## Xenopus laevis mmcm6 Maternal DNA replication licensing factor mcm6

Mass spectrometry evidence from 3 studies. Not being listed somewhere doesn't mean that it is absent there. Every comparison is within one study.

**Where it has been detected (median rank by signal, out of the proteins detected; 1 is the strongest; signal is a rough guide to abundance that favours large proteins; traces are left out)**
- oocytes [#480 of 5100 (1 study)]

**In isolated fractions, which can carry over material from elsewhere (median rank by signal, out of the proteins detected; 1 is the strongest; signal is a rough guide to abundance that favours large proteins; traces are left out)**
- egg extract, chromatin [#16 of 460 (1 study)]

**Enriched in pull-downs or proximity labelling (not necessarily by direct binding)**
- DNA beads vs control, in DNA-bead pull-downs from Xenopus laevis egg extract: 220-fold (n=4)